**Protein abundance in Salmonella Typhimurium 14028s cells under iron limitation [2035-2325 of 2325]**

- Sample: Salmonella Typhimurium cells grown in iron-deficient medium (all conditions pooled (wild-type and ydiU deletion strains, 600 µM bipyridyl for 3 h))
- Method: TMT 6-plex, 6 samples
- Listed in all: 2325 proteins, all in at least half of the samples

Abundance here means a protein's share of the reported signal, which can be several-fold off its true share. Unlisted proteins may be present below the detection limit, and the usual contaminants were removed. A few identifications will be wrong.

| symbol | description | share (ppm) |
| --- | --- | --- |
| STM14_0360 | SapA-like protein | 44 |
| mtgA | Biosynthetic peptidoglycan transglycosylase | 44 |
| vapC | tRNA(fMet)-specific endonuclease VapC | 44 |
| flhA | Flagellar biosynthesis protein FlhA | 44 |
| ftsL | Cell division protein FtsL | 44 |
| STM14_2012 | Putative cytoplasmic protein | 44 |
| STM14_4284 | Death-on-curing protein | 44 |
| rplW | 50S ribosomal protein L23 | 44 |
| ybbL | Putative ABC transporter ATP-binding protein YbbL | 44 |
| STM14_2891 | Putative transcriptional regulator | 44 |
| ybeD | UPF0250 protein YbeD | 44 |
| STM14_2022 | Oxidoreductase | 43 |
| mobA | Molybdenum cofactor guanylyltransferase | 43 |
| narK | Nitrate/nitrite transporter | 42 |
| ybfN | Putative lipoprotein | 42 |
| STM14_4380 | Putative regulatory protein | 42 |
| ybfA | Putative periplasmic protein | 42 |
| yfcN | UPF0115 protein YfcN | 42 |
| leuA | 2-isopropylmalate synthase | 42 |
| hfq | RNA-binding protein Hfq | 42 |
| apaG | Protein ApaG | 42 |
| slsA | Putative inner membrane protein | 42 |
| STM14_4547 | Putative phosphotransferase system enzyme IIB | 42 |
| nhaR | Transcriptional activator NhaR | 42 |
| folB | 7,8-dihydroneopterin aldolase | 41 |
| STM14_2905 | Putative cytoplasmic protein | 41 |
| ylaB | EAL domain-containing protein | 41 |
| corA | Magnesium transport protein CorA | 41 |
| ybdB | Proofreading thioesterase EntH | 40 |
| fis | DNA-binding protein Fis | 40 |
| yfeJ | Glutamine amidotransferase | 40 |
| sbmA | Transport protein | 40 |
| recR | Recombination protein RecR | 40 |
| glnL | Nitrogen regulation protein NR(II) | 40 |
| fliH | Flagellar assembly protein H | 40 |
| STM14_2351 | DUF3666 domain-containing protein | 40 |
| STM14_4450 | Putative inner membrane protein | 39 |
| traN | Conjugative transfer: aggregate stability | 39 |
| STM14_1467 | Major tail-like protein | 39 |
| yhhV | Antitoxin | 39 |
| creB | DNA-binding response regulator CreB | 39 |
| yhbS | Putative transport protein | 39 |
| yohL | Putative cytoplasmic protein | 38 |
| torR | DNA-binding transcriptional regulator TorR | 38 |
| STM14_5340 | Bifunctional antitoxin/transcriptional repressor RelB | 38 |
| yigZ | Uncharacterized protein | 38 |
| ycgO | K(+)/H(+) antiporter NhaP2 | 37 |
| fur | Ferric uptake regulation protein | 37 |
| nhoA | Putative arylamine N-acetyltransferase | 37 |
| yciC | UPF0259 membrane protein YciC | 37 |
| yciB | Probable intracellular septation protein A | 37 |
| yniB | Putative regulatory protein | 37 |
| acpP | Acyl carrier protein | 37 |
| astA | Arginine N-succinyltransferase | 36 |
| STM14_3198 | Type III secretion system effector protease GogA | 36 |
| mdlA | Putative multidrug transporter membrane\ATP-binding component | 36 |
| ycfM | Penicillin-binding protein activator LpoB | 36 |
| plsX | Phosphate acyltransferase | 36 |
| gudT | Putative D-glucarate permease | 36 |
| fliI | Flagellum-specific ATP synthase | 35 |
| trpC | Multifunctional fusion protein | 35 |
| invB | Secretion chaperone | 35 |
| ybjN | Putative cytoplasmic protein | 35 |
| STM14_1509 | Putative molecular chaperone | 35 |
| STM14_1074 | Putative transcriptional regulator | 35 |
| STM14_1963 | Carboxylic ester hydrolase | 35 |
| potF | Putrescine-binding periplasmic protein | 34 |
| nirC | Nitrite transporter NirC | 34 |
| dcuR | Transcriptional regulatory protein | 34 |
| eutB | Ethanolamine ammonia-lyase heavy chain | 34 |
| lldP | L-lactate permease | 34 |
| STM14_3035 | Putative cytoplasmic protein | 34 |
| STM14_4400 | Periplasmic or exported protein | 33 |
| ydiJ | Putative oxidase | 33 |
| ompW | Outer membrane protein W | 33 |
| STM14_0662 | Putative DNA repair ATPase | 33 |
| ylaC | Putative inner membrane protein | 32 |
| slmA | Nucleoid occlusion factor SlmA | 32 |
| menC | o-succinylbenzoate synthase | 32 |
| STM14_5408 | DUF302 domain-containing protein | 32 |
| aceB | Malate synthase | 32 |
| ycjI | Murein peptide amidase A | 32 |
| sanA | DUF218 domain-containing protein | 32 |
| narG | Nitrate reductase 1 alpha subunit | 32 |
| STM14_5391 | Putative ABC-type sugar/spermidine/putrescine transport system ATPase component | 32 |
| ycfQ | Putative transcriptional repressor | 32 |
| agaR | AGA operon transcriptional repressor | 32 |
| spvB | Mono(ADP-ribosyl)transferase SpvB | 31 |
| ygaF | L-2-hydroxyglutarate dehydrogenase | 31 |
| STM14_0422 | Cytochrome BD2 subunit I | 31 |
| rimK | Ribosomal protein S6--L-glutamate ligase | 31 |
| zipA | Cell division protein ZipA | 31 |
| mrdB | Peptidoglycan glycosyltransferase MrdB | 31 |
| ptxA | L-ascorbate-specific enzyme IIA component of PTS | 31 |
| STM14_4455 | Putative transcriptional regulator | 31 |
| ybaJ | Uncharacterized protein | 31 |
| ybfE | LexA regulated protein | 31 |
| ytfB | Putative cell envelope opacity-associated protein A | 30 |
| STM14_0402 | Putative inner membrane protein | 30 |
| fliJ | Flagellar FliJ protein | 30 |
| lpxH | UDP-2,3-diacylglucosamine hydrolase | 30 |
| mraY | Phospho-N-acetylmuramoyl-pentapeptide-transferase | 30 |
| trpD | Anthranilate phosphoribosyltransferase | 30 |
| STM14_2021 | Putative regulatory protein | 30 |
| STM14_2908 | Putative regulatory protein | 30 |
| yaeB | Putative regulatory protein | 29 |
| STM14_3767 | Putative acetyl-CoA hydrolase | 29 |
| invA | Needle complex export protein | 29 |
| yigI | 4HBT domain-containing protein | 29 |
| yjeB | HTH-type transcriptional repressor NsrR | 29 |
| xerC | Tyrosine recombinase XerC | 29 |
| STM14_4236 | Putative DNA-damage-inducibile protein | 29 |
| STM14_1036 | Putative inner membrane protein | 29 |
| ampE | Regulatory protein AmpE | 29 |
| mliC | Lysozyme inhibitor | 28 |
| yfcH | Putative sugar nucleotide epimerase | 28 |
| ybaL | Putative cation:proton antiport protein | 28 |
| ybiO | Uncharacterized protein | 28 |
| yraL | Ribosomal RNA small subunit methyltransferase I | 28 |
| argA | Amino-acid acetyltransferase | 28 |
| yihT | Sulfofructosephosphate aldolase | 28 |
| yfhK | Putative sensor kinase | 28 |
| tag | 3-methyl-adenine DNA glycosylase I | 28 |
| acrD | Efflux pump membrane transporter | 28 |
| mdtA | Multidrug resistance protein MdtA | 27 |
| STM14_4626 | Putative mandelate racemase | 27 |
| arnT | Undecaprenyl phosphate-alpha-4-amino-4-deoxy-L-arabinose arabinosyl transferase | 27 |
| hpaF | 4-hydroxyphenylacetate catabolism | 27 |
| tilS | tRNA(Ile)-lysidine synthase | 27 |
| STM14_3503 | Putative cytoplasmic protein | 27 |
| fucO | L-1,2-propanediol oxidoreductase | 27 |
| yafE | Putative methyltransferase | 27 |
| STM14_4772 | Putative arylsulfatase regulator | 27 |
| holD | DNA polymerase III subunit psi | 27 |
| STM14_1977 | Putative periplasmic binding protein | 27 |
| ybbP | Putative inner membrane protein | 27 |
| menD | 2-succinyl-5-enolpyruvyl-6-hydroxy-3-cyclohexene-1-carboxylate synthase | 27 |
| menE | 2-succinylbenzoate--CoA ligase | 26 |
| bcfH | Putative thiol-disulfide isomerase | 26 |
| ycfS | Putative periplasmic protein | 26 |
| yigB | Flavin mononucleotide phosphatase | 26 |
| STM14_2408 | Putative inner membrane protein | 26 |
| ypeA | Acetyltransferase YpeA | 25 |
| yddE | Uncharacterized protein | 25 |
| uhpA | DNA-binding transcriptional activator UhpA | 25 |
| yrfH | Heat shock protein 15 | 25 |
| STM14_3660 | YfdX family protein | 25 |
| ybgC | Acyl-CoA thioester hydrolase YbgC | 25 |
| ribH | 6,7-dimethyl-8-ribityllumazine synthase | 25 |
| yafS | Putative SAM-dependent methyltransferase | 25 |
| ydhM | Putative transcriptional repressor | 25 |
| prgH | Needle complex inner membrane protein | 24 |
| STM14_1802 | Proline/glycine betaine transport system | 24 |
| STM14_1360 | Putative inner membrane lipoprotein | 23 |
| ydeV | Autoinducer-2 kinase | 23 |
| ygiX | DNA-binding transcriptional regulator QseB | 23 |
| ruvA | Holliday junction ATP-dependent DNA helicase RuvA | 23 |
| STM14_2225 | Uncharacterized protein YebO | 22 |
| phnB | 3-dmu-9_3-mt domain-containing protein | 22 |
| glxK | Glycerate kinase II | 22 |
| STM14_1868 | S-adenosylmethionine:tRNA ribosyltransferase-isomerase | 22 |
| pldB | Lysophospholipase L2 | 22 |
| yqaB | Fructose-1-phosphatase | 22 |
| yhjW | Phosphoethanolamine transferase | 21 |
| citF | Citrate lyase alpha chain | 21 |
| ydiE | Uncharacterized protein | 21 |
| napA | Periplasmic nitrate reductase | 21 |
| ybhP | Putative cytoplasmic protein | 21 |
| feoA | Ferrous iron transport protein A | 21 |
| pgtA | Activator | 21 |
| sfsA | Sugar fermentation stimulation protein A | 20 |
| yedP | Mannosyl-3-phosphoglycerate phosphatase | 20 |
| yqjK | Putative inner membrane protein | 20 |
| dgaF | 2-dehydro-3-deoxy-phosphogluconate aldolase | 20 |
| rsxC | Ion-translocating oxidoreductase complex subunit C | 20 |
| rrmA | 23S rRNA methyltransferase A | 20 |
| STM14_1203 | Putative iron-sulfur protein | 19 |
| yieF | Putative oxidoreductase | 19 |
| yhgE | Putative inner membrane protein | 19 |
| ygjP | Putative metal-dependent hydrolase | 19 |
| cbiG | Cobalamin biosynthesis protein CbiG | 19 |
| STM14_3841 | Putative periplasmic dicarboxylate-binding protein | 19 |
| yaiW | Putative outer membrane lipoprotein | 19 |
| STM14_3822 | Putative cytoplasmic protein | 18 |
| STM14_0401 | Putative response regulator | 18 |
| ypfI | tRNA(Met) cytidine acetyltransferase TmcA | 18 |
| msbB | Lipid A biosynthesis myristoyltransferase | 18 |
| dacD | D-alanyl-D-alanine carboxypeptidase | 18 |
| copS | Sensor protein | 17 |
| STM14_2480 | Ead/Ea22-like family protein | 17 |
| rpmE2 | 50S ribosomal protein L31 type B | 17 |
| yneC | (4S)-4-hydroxy-5-phosphonooxypentane-2,3-dione isomerase | 17 |
| idnO | Gluconate 5-dehydrogenase | 17 |
| yfiC | tRNA1(Val) (adenine(37)-N6)-methyltransferase | 17 |
| STM14_3225 | Enterohemolysin 1-like protein | 16 |
| yhjH | EAL domain-containing protein | 16 |
| aer | Aerotaxis sensor receptor | 16 |
| cobD | Threonine-phosphate decarboxylase | 16 |
| dgaE | D-glucosaminate-6-phosphate ammonia lyase | 16 |
| STM14_0657 | Putative transcriptional regulator | 16 |
| ybdH | Fe-ADH domain-containing protein | 16 |
| hpaG | 4-hydroxyphenylacetate catabolism | 16 |
| pncA | Nicotinamidase/pyrazinamidase | 16 |
| yejH | Putative ATP-dependent helicase | 15 |
| STM14_1871 | Putative cytoplasmic protein | 15 |
| STM14_2685 | Putative 1,2-dioxygenase | 15 |
| yqcB | tRNA pseudouridine synthase C | 15 |
| STM14_0598 | Putative outer membrane protein | 15 |
| STM14_4996 | Putative cytoplasmic protein | 15 |
| fdnG | Formate dehydorgenase-N alpha subunit | 15 |
| slpA | Peptidyl-prolyl cis-trans isomerase | 14 |
| sopA | E3 ubiquitin-protein ligase SopA | 14 |
| ydfI | Putative mannitol dehydrogenase | 14 |
| eutL | Putative carboxysome structural protein | 13 |
| ybiJ | DUF1471 domain-containing protein | 13 |
| gmk | Guanylate kinase | 13 |
| glpE | Thiosulfate sulfurtransferase GlpE | 13 |
| yfaO | Nucleoside triphosphatase NudI | 13 |
| cysM | Cysteine synthase | 13 |
| STM14_1579 | Pyrimidine (Deoxy)nucleoside triphosphate pyrophosphohydrolase | 13 |
| STM14_0342 | Putative cytoplasmic protein | 13 |
| spvD | Hydrophilic protein | 13 |
| yegE | Putative diguanylate cyclase/phosphodiesterase | 13 |
| mgtB | Mg2+ transporter | 12 |
| pduA | Polyhedral body protein | 12 |
| ydeJ | Competence damage-inducible protein A | 11 |
| STM14_3522 | Putative transcriptional regulator | 11 |
| nifJ | Putative pyruvate-flavodoxin oxidoreductase | 11 |
| rluA | Pseudouridine synthase | 11 |
| ybjR | Putative aminidase | 10 |
| STM14_3269 | Putative cytoplasmic protein | 10 |
| marT | Putative transcriptional regulator | 9.9 |
| ybeF | Putative DNA-binding transcriptional regulator | 9.8 |
| ybhS | Putative transport protein | 9.7 |
| STM14_1845 | Putative inner membrane protein | 9.5 |
| hypB | Hydrogenase nickel incorporation protein HypB | 9.3 |
| rumA | 23S rRNA (uracil(1939)-C(5))-methyltransferase RlmD | 9.3 |
| STM14_1294 | Putative outer membrane protein | 9.2 |
| STM14_2475 | Prophage protein | 9 |
| mdlB | Putative multidrug transporter membrane\ATP-binding component | 8.9 |
| cysH | Phosphoadenosine phosphosulfate reductase | 8.8 |
| STM14_3385 | Alkyl hydroperoxide reductase AhpD | 8.8 |
| yhcK | HTH-type transcriptional repressor NanR | 8.4 |
| rtn | EAL domain-containing protein | 8.2 |
| STM14_5099 | Conjugative transfer protein | 8.1 |
| dnaT | Primosomal protein 1 | 8.1 |
| STM14_0275 | Putative endochitinase | 7.5 |
| STM14_5567 | Putative integrase protein | 7.4 |
| ychA | Putative transcriptional regulator | 7.4 |
| hisM | Histidine/lysine/arginine/ornithine transport protein | 6.9 |
| rof | Rho-binding antiterminator | 6.7 |
| yeiE | Putative DNA-binding transcriptional regulator | 6.6 |
| yadE | Putative xylanase/chitin deacetylase | 6.6 |
| STM14_3211 | Uncharacterized protein | 6.6 |
| cbiC | Precorrin-8X methylmutase | 6.5 |
| exoX | Exodeoxyribonuclease X | 6.5 |
| ydhB | Putative DNA-binding transcriptional regulator | 6.3 |
| mig-14 | Putative transcriptional activator | 6.3 |
| STM14_1793 | Serine protease | 6.1 |
| orgB | Needle complex export protein | 6 |
| ybaY | Uncharacterized protein | 5.9 |
| livG | Leucine/isoleucine/valine transporter ATP-binding subunit | 5.7 |
| STM14_3130 | DUF1007 family protein | 5.7 |
| stcA | Putative fimbrial-like protein | 5.6 |
| yfhD | Membrane-bound lytic murein transglycosylase F | 5.6 |
| baeS | Signal transduction histidine-protein kinase BaeS | 5.3 |
| yjfO | Putative lipoprotein | 5.3 |
| STM14_0412 | Putative cation transport ATPase | 5.2 |
| tdcE | Pyruvate formate-lyase 4/2-ketobutyrate formate-lyase | 5.1 |
| yeeA | Putative inner membrane protein | 5 |
| rhaA | L-rhamnose isomerase | 4.7 |
| rimI | [Ribosomal protein S18]-alanine N-acetyltransferase | 4.7 |
| yhcQ | p-hydroxybenzoic acid efflux pump subunit AaeA | 4.7 |
| STM14_5054 | Putative inner membrane protein | 4.5 |
| yliC | Putative ABC transporter periplasmic binding protein | 4.5 |
| STM14_1856 | Putative hydrogenase-1 large subunit | 4 |
| flgG | Flagellar basal-body rod protein FlgG | 4 |
| STM14_1227 | Regulatory protein | 3.8 |
| btuF | Vitamin B12-binding protein | 3.7 |
| STM14_3769 | Putative transcriptional regulator | 3.5 |
| prgK | Lipoprotein | 3.4 |
| STM14_3329 | Putative inner membrane protein | 3.4 |
| pdxA_1 | 4-hydroxythreonine-4-phosphate dehydrogenase | 3.4 |
| rcK | Resistance to complement killing | 3.3 |
| msrA | Peptide methionine sulfoxide reductase MsrA | 2.6 |
| yhhA | Uncharacterized protein | 2.6 |
| ytfP | Putative cytoplasmic protein | 2 |
| STM14_4273 | Putative cytoplasmic protein | 1.8 |
| yfeD | Putative negative regulator | 1.5 |
| yecE | Uncharacterized protein | 1.1 |
| rnk | Regulator of nucleoside diphosphate kinase | 0.14 |